== PF12 (Merozoite surface protein P12) in Plasmodium falciparum ==

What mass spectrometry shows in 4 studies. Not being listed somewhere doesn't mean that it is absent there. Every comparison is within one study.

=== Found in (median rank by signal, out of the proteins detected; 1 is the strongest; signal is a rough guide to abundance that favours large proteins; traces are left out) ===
stage V gametocytes	no. 1200 of 2300 (1 study)
gametocytes	no. 2200 of 4300 (1 study)
cultured cells	no. 2200 of 3800 (2 studies, 1600 to 2800)
asexual blood stage (Plasmodium falciparum with Homo sapiens)	no. 3500 of 5900 (1 study)